**Plasma metabolites in female Snell dwarf mice versus normal littermates (positive mode)**

Snell dwarf mice carry a mutation in the pituitary transcription factor Pit1. They lack growth hormone, prolactin and thyroid-stimulating hormone, and they live markedly longer than normal mice. Plasma from young adult female dwarfs and their normal littermates was collected after a 4-hour fast.

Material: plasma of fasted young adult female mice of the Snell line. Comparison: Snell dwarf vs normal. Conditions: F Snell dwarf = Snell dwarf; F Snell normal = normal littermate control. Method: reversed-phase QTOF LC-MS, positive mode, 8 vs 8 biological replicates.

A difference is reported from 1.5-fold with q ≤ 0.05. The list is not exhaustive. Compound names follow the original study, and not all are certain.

Of 55 compounds tested, 8 were higher and 8 lower in “F Snell dwarf” than in “F Snell normal”.

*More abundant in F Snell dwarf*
• Pipecolic acid	3.7×, 6/6 agree
• 4-Pyridoxic acid	3.1×, 8/8 agree
• 3-Hydroxybenzaldehyde	2.6×, 8/8 agree
• Methyl indole-3-acetate	2.5×, 7/8 agree
• 1-Methylnicotinamide	2.3×, 8/8 agree
• Norepinephrine	2×, 8/8 agree
• 2-Hydroxyquinoline	1.8×, 8/8 agree
• N-Acetyltryptophan	1.8×, 7/8 agree

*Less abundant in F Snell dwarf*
• Epinephrine	3.4×, 6/6 agree
• Butyrylcarnitine (tentative)	2.6×, 8/8 agree
• Choline	2.1×, 8/8 agree
• Lysine	2×, 8/8 agree
• Isovalerylcarnitine (tentative)	1.9×, 8/8 agree
• Creatine	1.8×, 6/6 agree
• LPE 18:0	1.7×, 6/6 agree
• Hexanoylcarnitine (tentative)	1.6×, 8/8 agree

Epinephrine is lower in dwarfs, as are creatine, choline and the short-chain acylcarnitines. Pipecolic acid, 4-pyridoxic acid and 1-methylnicotinamide are higher. The acylcarnitine identifications are tentative.